TG 16:0_20:3_20:3

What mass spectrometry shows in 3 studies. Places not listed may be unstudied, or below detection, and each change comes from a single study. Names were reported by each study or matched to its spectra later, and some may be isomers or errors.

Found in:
- blood plasma (Homo sapiens)	1 study
- skeletal muscle (Mus musculus)	1 study
- lung (Mus musculus)	1 study
- lung (Mus musculus with Mycobacterium tuberculosis)	1 study

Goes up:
- diabetic kidney disease vs healthy control, in blood plasma of adult human donors: 1.7-fold (n=15)

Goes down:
- 12 weeks after Mycobacterium tuberculosis infection vs uninfected, in lung of adult female BALB/c mice: 1.6-fold (n=5)